== Vitis vinifera VIT_06s0004g01750 (LRRNT_2 domain-containing protein) ==

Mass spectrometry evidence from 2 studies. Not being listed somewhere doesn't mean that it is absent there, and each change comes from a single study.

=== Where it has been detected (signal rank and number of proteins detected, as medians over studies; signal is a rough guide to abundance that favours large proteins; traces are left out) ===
leaf petiole  no. 75 of 3900 (1 study)
leaf petiole (Vitis vinifera with Grapevine red blotch virus)  no. 160 of 4000 (1 study)
berry mesocarp  no. 650 of 1400 (1 study)

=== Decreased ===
veraison vs pre-veraison [berry mesocarp of Niagara Rosada grapevine]: quantified only in Pre-veraison (n=3)
post-veraison vs pre-veraison [berry mesocarp of Niagara Rosada grapevine]: quantified only in Pre-veraison (n=3)